2-Furoylglycine

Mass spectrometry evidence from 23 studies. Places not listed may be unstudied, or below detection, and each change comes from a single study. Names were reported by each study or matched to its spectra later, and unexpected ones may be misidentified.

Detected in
blood plasma (Homo sapiens)	10 studies
urine (Homo sapiens)	7 studies
blood plasma (Mus musculus)	3 studies
blood serum (Homo sapiens)	2 studies
feces (microbial community with Homo sapiens)	2 studies
vaginal fluid (Homo sapiens)	1 study
blood serum (Homo sapiens with Plasmodium falciparum)	1 study
blood plasma (Mus musculus with Plasmodium chabaudi)	1 study
blood serum (Mus musculus)	1 study
feces (Mus musculus)	1 study
urine (Rattus norvegicus)	1 study
cerebral cortex (Rattus norvegicus)	1 study